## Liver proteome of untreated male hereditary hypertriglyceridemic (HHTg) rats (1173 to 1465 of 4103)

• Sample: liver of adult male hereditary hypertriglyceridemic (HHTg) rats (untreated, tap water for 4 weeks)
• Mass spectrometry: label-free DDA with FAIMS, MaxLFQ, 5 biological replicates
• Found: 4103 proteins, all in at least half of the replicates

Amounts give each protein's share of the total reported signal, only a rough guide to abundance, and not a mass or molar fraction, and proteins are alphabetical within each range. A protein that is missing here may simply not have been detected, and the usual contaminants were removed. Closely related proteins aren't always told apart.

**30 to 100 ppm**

| gene | protein name |
| --- | --- |
| A0A0G2JTX9 |  |
| A0A0G2JUJ9 |  |
| AABR07048397.1 | RRM domain-containing protein |
| Abca8a | ATP-binding cassette, subfamily A (ABC1), member 8a |
| Abcb11 | Bile salt export pump |
| Abcc6 | ATP-binding cassette sub-family C member 6 |
| Abcg3l1 | ATP-binding cassette, sub-family G (WHITE), member 3-like 1 |
| Abracl |  |
| Acot12 | Acetyl-coenzyme A thioesterase |
| Acp2 | Lysosomal acid phosphatase |
| Acsl4 | Long-chain-fatty-acid--CoA ligase 4 |
| Adss | Adenylosuccinate synthetase isozyme 2 |
| Agmo | Alkylglycerol monooxygenase |
| Ahcyl1 | S-adenosylhomocysteine hydrolase-like protein 1 |
| Akr1b1 | Aldo-keto reductase family 1 member B1 |
| Akr1e2 | 1,5-anhydro-D-fructose reductase |
| Aldh16a1 | Aldehyde dehydrogenase family 16 member A1 |
| Ambp | Protein AMBP |
| Ano10 | Anoctamin |
| Anp32b | Acidic leucine-rich nuclear phosphoprotein 32 family member B |
| Anpep | Aminopeptidase N |
| Anxa1 | Annexin A1 |
| Anxa11 | Annexin |
| Anxa2 | Annexin A2 |
| Ap1m1 | AP-1 complex subunit mu-1 |
| Api5 | Apoptosis inhibitor 5 |
| Apoh | Beta-2-glycoprotein 1 |
| Arf6 | ADP-ribosylation factor 6 |
| Arfgap1 | ADP-ribosylation factor GTPase-activating protein 1 |
| Arpc1b | Actin-related protein 2/3 complex subunit 1B |
| Arpc3 | Actin-related protein 2/3 complex subunit 3 |
| Arpc5l | Actin-related protein 2/3 complex subunit 5-like protein |
| Ascc3 | Activating signal cointegrator 1 complex subunit 3 |
| Asrgl1 | Isoaspartyl peptidase/L-asparaginase |
| Atad3a | ATPase family AAA domain-containing protein 3A |
| Atp11c | Phospholipid-transporting ATPase |
| Atp6v0d1 | V-type proton ATPase subunit |
| Atp6v1a | V-type proton ATPase catalytic subunit A |
| Atp6v1e1 | V-type proton ATPase subunit E 1 |
| B0BNC9 | Quinone oxidoreductase-like protein 2 |
| Banf1 | Barrier-to-autointegration factor |
| Bpgm | Phosphoglycerate mutase |
| Btf3 | Transcription factor BTF3 |
| C5 | Complement C5 |
| C5h1orf50 | Similar to human chromosome 1 open reading frame 50 |
| Ca14 | carbonic anhydrase |
| Cacybp | Calcyclin-binding protein |
| Caprin1 | Caprin-1 |
| Cask | Peripheral plasma membrane protein CASK |
| Cd36 | Platelet glycoprotein 4 |
| Cdo1 | Cysteine dioxygenase type 1 |
| Ceacam1 | Cell adhesion molecule CEACAM1 |
| Ces2h | Carboxylic ester hydrolase |
| Cfl2 | Cofilin 2 |
| Chchd6 | MICOS complex subunit Mic25 |
| Cisd2 | CDGSH iron sulfur domain 2 |
| Clpp | ATP-dependent Clp protease proteolytic subunit |
| Cmas | N-acylneuraminate cytidylyltransferase |
| Cog3 | Conserved oligomeric Golgi complex subunit 3 |
| Copb2 | Coatomer subunit beta' |
| Copg2 | Coatomer subunit gamma-2 |
| Cops2 | COP9 signalosome complex subunit 2 |
| Cops3 | COP9 signalosome complex subunit 3 |
| Cops5 | COP9 signalosome complex subunit 5 |
| Coq5 | 2-methoxy-6-polyprenyl-1,4-benzoquinol methylase, mitochondrial |
| Cox7a2l | Cytochrome c oxidase subunit 7A2-like, mitochondrial |
| Cpne3 | Copine 3 |
| Crym | Ketimine reductase mu-crystallin |
| Csnk2b | Casein kinase II subunit beta |
| Csrp1 | Cysteine and glycine-rich protein 1 |
| Cyp4f4 | Cytochrome P450 4F4 |
| Cyp8b1 | Cytochrome P450 family 8 subfamily B member 1 |
| D2hgdh | D-2-hydroxyglutarate dehydrogenase, mitochondrial |
| Derl1 |  |
| Dhrs1 | Dehydrogenase/reductase SDR family member 1 |
| Diaph1 | Protein diaphanous homolog 1 |
| Dip2a | Disco-interacting protein 2 homolog A |
| Dnaja2 | DnaJ homolog subfamily A member 2 |
| Dnaja3 | DnaJ homolog subfamily A member 3, mitochondrial |
| Dpyd | Dihydropyrimidine dehydrogenase [NADP(+)] |
| Efhd2 | EF-hand domain-containing protein D2 |
| Ehd3 | EH domain-containing protein 3 |
| Eif2s2 |  |
| Eif3b | Eukaryotic translation initiation factor 3 subunit B |
| Eif3d | Eukaryotic translation initiation factor 3 subunit D |
| Eif3e | Eukaryotic translation initiation factor 3 subunit E |
| Eif4a2 | Eukaryotic initiation factor 4A-II |
| Eif4g1 | Eukaryotic translation initiation factor 4 gamma 1 |
| Eif5 | Eukaryotic translation initiation factor 5 |
| Eif5b | Eukaryotic translation initiation factor 5B |
| Elavl1 | ELAV-like protein 1 |
| Elob | Elongin-B |
| Emc1 | ER membrane protein complex subunit 1 |
| Enoph1 | Enolase-phosphatase E1 |
| Entpd5 | Ectonucleoside triphosphate diphosphohydrolase 5 |
| F2 | Prothrombin |
| Fads1 | Acyl-CoA (8-3)-desaturase |
| Fam120a | Family with sequence similarity 120 member A |
| Fbxo7 | F-box only protein 7 |
| Fdft1 | Squalene synthase |
| Fggy | FGGY carbohydrate kinase domain-containing protein |
| Fkbp3 | Peptidyl-prolyl cis-trans isomerase |
| Fkbp8 | Peptidyl-prolyl cis-trans isomerase FKBP8 |
| G3bp1 | Ras GTPase-activating protein-binding protein 1 |
| Gbf1 | Golgi brefeldin A resistant guanine nucleotide exchange factor 1 |
| Gck | Hexokinase-4 |
| Gfpt1 | Glutamine--fructose-6-phosphate aminotransferase [isomerizing] 1 |
| Ggcx | Vitamin K-dependent gamma-carboxylase |
| Glrx3 | Glutaredoxin-3 |
| Gpam | Glycerol-3-phosphate acyltransferase 1, mitochondrial |
| Gpt2 | alanine transaminase |
| Gpx4 | Phospholipid hydroperoxide glutathione peroxidase |
| Gspt1 | G1 to S phase transition 1 |
| Gsta5 | Glutathione S-transferase alpha-5 |
| Gsta6 | Glutathione S-transferase A6 |
| Hbq1 |  |
| Hdgf | Hepatoma-derived growth factor |
| Hmgn5 | High mobility group nucleosome-binding domain-containing protein 5 |
| Hmox2 | Heme oxygenase 2 |
| Hnrnpa1 | Heterogeneous nuclear ribonucleoprotein A1 |
| Ide | Insulin-degrading enzyme |
| Igfals | Insulin-like growth factor-binding protein complex acid labile subunit |
| Inmt | Indolethylamine N-methyltransferase |
| Ints7 | Integrator complex subunit 7 |
| Ipo5 | Importin 5 |
| Ireb2 | Iron-responsive element-binding protein 2 |
| Itgb1 | Integrin beta-1 |
| Itih1 | Inter-alpha-trypsin inhibitor heavy chain H1 |
| Itih3 | Inter-alpha-trypsin inhibitor heavy chain H3 |
| Itpr2 | Inositol 1,4,5-trisphosphate-gated calcium channel ITPR2 |
| Kars1 | Lysine--tRNA ligase |
| Khsrp | Far upstream element-binding protein 2 |
| Lactb2 | Endoribonuclease LACTB2 |
| Lamp1 | Lysosome-associated membrane glycoprotein 1 |
| Ldhd | D-lactate dehydrogenase (cytochrome) |
| Lipa | Lysosomal acid lipase/cholesteryl ester hydrolase |
| Lmnb1 | Lamin-B1 |
| LOC297568 |  |
| LOC298111 |  |
| Lonp2 | Lon protease homolog 2, peroxisomal |
| Lpin3 | phosphatidate phosphatase |
| Lypla2 | Acyl-protein thioesterase 2 |
| M6pr | Cation-dependent mannose-6-phosphate receptor |
| Macrod1 | ADP-ribose glycohydrolase MACROD1 |
| Magt1 | Dolichyl-diphosphooligosaccharide--protein glycosyltransferase subunit MAGT1 |
| Man2a1 | Alpha-mannosidase 2 |
| Map1 | T-kininogen 1 |
| Map2k2 | Dual specificity mitogen-activated protein kinase kinase 2 |
| Mars1 | Methionine--tRNA ligase, cytoplasmic |
| Mcpt1 | Mast cell protease 1 |
| Mgll | Monoglyceride lipase |
| Mrpl39 | Large ribosomal subunit protein mL39 |
| Mtap | S-methyl-5-thioadenosine phosphorylase |
| Mtdh | Protein LYRIC |
| Mtx2 | Metaxin 2 |
| Mvk | Mevalonate kinase |
| Myo1b | Unconventional myosin-Ib |
| Myo1c | Unconventional myosin-Ic |
| Naga | Alpha-N-acetylgalactosaminidase |
| Ncln | BOS complex subunit NCLN |
| Ndufa8 | NADH dehydrogenase [ubiquinone] 1 alpha subcomplex subunit 8 |
| Ndufb3l1 | NADH dehydrogenase [ubiquinone] 1 beta subcomplex subunit 3 |
| Ndufb4 | NADH dehydrogenase [ubiquinone] 1 beta subcomplex subunit 4 |
| Ndufb5 | NADH dehydrogenase [ubiquinone] 1 beta subcomplex subunit 5, mitochondrial |
| Nme3 | Nucleoside diphosphate kinase |
| Nmral1 | NmrA-like family domain-containing protein 1 |
| Npepps | Aminopeptidase |
| Nsfl1c | NSFL1 cofactor p47 |
| Nucks1 | Nuclear ubiquitous casein and cyclin-dependent kinase substrate 1 |
| Nudt13 | NAD(P)H pyrophosphatase NUDT13, mitochondrial |
| Nup54 | Nuclear pore complex protein Nup54 |
| Nxpe4 | NXPE family member 4 |
| Oas1a | 2'-5'-oligoadenylate synthase 1A |
| Opa1 | Dynamin-like GTPase OPA1, mitochondrial |
| Oplah | 5-oxoprolinase |
| Ostf1 | Osteoclast-stimulating factor 1 |
| Otub1 | Ubiquitin thioesterase OTUB1 |
| Parva | Alpha-parvin |
| Pdcd5 | Programmed cell death protein 5 |
| Pdcd6 | Programmed cell death protein 6 |
| Pdp2 | [Pyruvate dehydrogenase [acetyl-transferring]]-phosphatase 2, mitochondrial |
| Pds5b | Sister chromatid cohesion protein PDS5 homolog B |
| Pdzk1 | Na(+)/H(+) exchange regulatory cofactor NHE-RF3 |
| Pex14 | Peroxisomal membrane protein PEX14 |
| Pfkfb1 | 6-phosphofructo-2-kinase/fructose-2,6-bisphosphatase 1 |
| Pigr | Polymeric immunoglobulin receptor |
| Plbd1 | Phospholipase B-like 1 |
| Pld3 | 5'-3' exonuclease PLD3 |
| Pm20d1 | N-fatty-acyl-amino acid synthase/hydrolase PM20D1 |
| Pmpcb | Mitochondrial-processing peptidase subunit beta |
| Poldip2 | Polymerase delta-interacting protein 2 |
| Ppcs | Phosphopantothenate--cysteine ligase |
| Ppm1a | Protein phosphatase 1A |
| Ppox | Amine oxidase |
| Ppp1ca | Serine/threonine-protein phosphatase PP1-alpha catalytic subunit |
| Ppp2ca/Ppp2cb | Serine/threonine-protein phosphatase 2A catalytic subunit alpha isoform |
| Prelp | Prolargin |
| Prkar2a | cAMP-dependent protein kinase type II-alpha regulatory subunit |
| Prps1 | Ribose-phosphate pyrophosphokinase 1 |
| Prpsap2 | Phosphoribosyl pyrophosphate synthase-associated protein 2 |
| Psmb10 | Proteasome subunit beta type-10 |
| Psmb7 | Proteasome subunit beta type-7 |
| Psmb8 | Proteasome subunit beta type-8 |
| Psmc2 | 26S proteasome regulatory subunit 7 |
| Psmd12 | 26S proteasome non-ATPase regulatory subunit 12 |
| Psmd5 | 26S proteasome non-ATPase regulatory subunit 5 |
| Ptgr2 | Prostaglandin reductase 2 |
| Ptgr3 | 15-oxoprostaglandin 13-reductase |
| Pura | Transcriptional activator protein Pur-alpha |
| Qars1 | Glutamine--tRNA ligase |
| Rab10 | Ras-related protein Rab-10 |
| Rab18 | Ras-related protein Rab-18 |
| Rab5b | small monomeric GTPase |
| Rab5c | small monomeric GTPase |
| Rbmx | RNA-binding motif protein, X chromosome |
| Rdh11 | NADP-retinol dehydrogenase |
| Rfc2 | Replication factor C subunit 2 |
| Rnf213 | Ring finger protein 213 |
| Rpl37a | Large ribosomal subunit protein eL43 |
| Rprd2 | Regulation of nuclear pre-mRNA domain containing 2 |
| Rsl1d1 | Ribosomal L1 domain-containing protein 1 |
| Rtraf | RNA transcription, translation and transport factor protein |
| Rusf1 | RUS family member 1 |
| S100a8 | Protein S100-A8 |
| Sars1 | Serine--tRNA ligase, cytoplasmic |
| Scarb2 | Lysosome membrane protein 2 |
| Scrn3 | Secernin 3 |
| Sdhc | Succinate dehydrogenase cytochrome b560 subunit, mitochondrial |
| Sec11a | Signal peptidase complex catalytic subunit SEC11A |
| Sec24a | SEC24 homolog A, COPII coat complex component |
| Sec24d | SEC24 homolog D, COPII coat complex component |
| Sel1l | Protein sel-1 homolog 1 |
| Selenof | Selenoprotein F |
| Selenot | Thioredoxin reductase-like selenoprotein T |
| Sepsecs | O-phosphoseryl-tRNA(Sec) selenium transferase |
| Serhl2 | Serine hydrolase-like 2 |
| Serpina3m | Serine protease inhibitor A3M |
| Serpina3n | Serine protease inhibitor A3N |
| Serpinf2 | Serpin family F member 2 |
| Sf3b2 | Splicing factor 3b, subunit 2 |
| Skp1 | S-phase kinase-associated protein 1 |
| Slc16a1 | Monocarboxylate transporter 1 |
| Slc26a1 | Sulfate anion transporter 1 |
| Slc2a2 | Solute carrier family 2, facilitated glucose transporter member 2 |
| Slc39a14 | Metal cation symporter ZIP14 |
| Slco1a1 | Solute carrier organic anion transporter family member 1A1 |
| Smc3 | Structural maintenance of chromosomes protein 3 |
| Snrpb/Snrpn | Small nuclear ribonucleoprotein-associated protein B |
| Snrpd3 | Small nuclear ribonucleoprotein Sm D3 |
| Snrpepl2 | Small nuclear ribonucleoprotein E |
| Snrpg | Small nuclear ribonucleoprotein G |
| Snx2 | Sorting nexin-2 |
| Spcs1 | Signal peptidase complex subunit 1 |
| Spcs2 | Signal peptidase complex subunit 2 |
| Spcs3 | Signal peptidase complex subunit 3 |
| Spryd4 | SPRY domain-containing protein 4 |
| Sptb | Spectrin beta chain |
| Srp54 | Signal recognition particle subunit SRP54 |
| Srp72 | Signal recognition particle subunit SRP72 |
| Srprb | Signal recognition particle receptor subunit beta |
| Srr | Serine racemase |
| Srsf1 | Serine/arginine-rich splicing factor 1 |
| Stat3 | Signal transducer and activator of transcription 3 |
| Sult1c2 | Sulfotransferase 1C2 |
| Sumo3 | Small ubiquitin-related modifier 3 |
| Taco1 | Translational activator of cytochrome c oxidase 1 |
| Tapbp | TAP binding protein |
| Tardbp |  |
| Tbca | Tubulin-specific chaperone A |
| Them7 | Thioesterase superfamily member 7 |
| Thnsl2 | Threonine synthase-like 2 |
| Timm50 | Mitochondrial import inner membrane translocase subunit TIM50 |
| Timm8a | Mitochondrial import inner membrane translocase subunit Tim8 A |
| Tm7sf2 |  |
| Tomm70 | Mitochondrial import receptor subunit TOM70 |
| Tpm1 | Tropomyosin alpha-1 chain |
| Tpm4 | Tropomyosin alpha-4 chain |
| Tpmt | Thiopurine S-methyltransferase |
| Tra2b | Transformer-2 protein homolog beta |
| Trip12 | E3 ubiquitin-protein ligase TRIP12 |
| Tymp | Thymidine phosphorylase |
| Ube2d3/Ube2d2 | Ubiquitin-conjugating enzyme E2 D3 |
| Ube4a | Ubiquitin conjugation factor E4 A |
| Ufc1 | Ubiquitin-fold modifier-conjugating enzyme 1 |
| Ugt2a3 | UDP-glucuronosyltransferase |
| Usp5 | Ubiquitin carboxyl-terminal hydrolase |
| Vamp4 | Vesicle-associated membrane protein 4 |
| Vps52 | Vacuolar protein sorting-associated protein 52 homolog |
| Vtn | Aa1018 |
| Xpo1 | Exportin-1 |
| Yars1 | Tyrosine--tRNA ligase, cytoplasmic |
| Ywhah | 14-3-3 protein eta |
| Zmpste24 | CAAX prenyl protease |